== Bordetella pertussis ahpD Alkyl hydroperoxide reductase AhpD ==

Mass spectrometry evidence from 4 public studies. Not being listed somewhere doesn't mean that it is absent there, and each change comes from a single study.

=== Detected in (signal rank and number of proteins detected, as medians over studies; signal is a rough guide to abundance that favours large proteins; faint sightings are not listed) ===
  cultured cells  #380 of 1500 (4 studies, 180 to 980)

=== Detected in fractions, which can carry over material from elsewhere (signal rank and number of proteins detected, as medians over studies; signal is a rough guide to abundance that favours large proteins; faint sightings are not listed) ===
  cultured cells, culture medium  #170 of 710 (1 study)

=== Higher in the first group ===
  iron-depleted vs iron-replete medium, wild type [Bordetella pertussis Tohama I cultured in Steiner-Scholte medium]: 2.1x (n=4)
  iron-depleted vs iron-replete medium, hfq mutant [Bordetella pertussis Tohama I cultured in Steiner-Scholte medium]: 2.8x (n=4)

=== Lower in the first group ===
  JN1 rplN 5'-UTR mutant vs wild type [TCA-precipitated culture supernatant of Bordetella pertussis Tohama I grown in Stainer-Scholte medium]: 1.6x (n=3)